## Clostridioides difficile proC1, Pyrroline-5-carboxylate reductase

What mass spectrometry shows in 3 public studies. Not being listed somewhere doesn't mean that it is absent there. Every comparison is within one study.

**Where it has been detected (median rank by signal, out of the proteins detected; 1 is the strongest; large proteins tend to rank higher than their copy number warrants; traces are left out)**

- cultured cells (Clostridioides difficile with Agathobacter rectalis); rank 660 of 1700 (1 study)
- cultured cells; rank 790 of 1600 (3 studies, 720 to 910)

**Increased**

- co-culture with Agathobacter rectalis vs mono-culture — Clostridioides difficile 630 grown anaerobically in mGAM medium — 1.5-fold (n=4)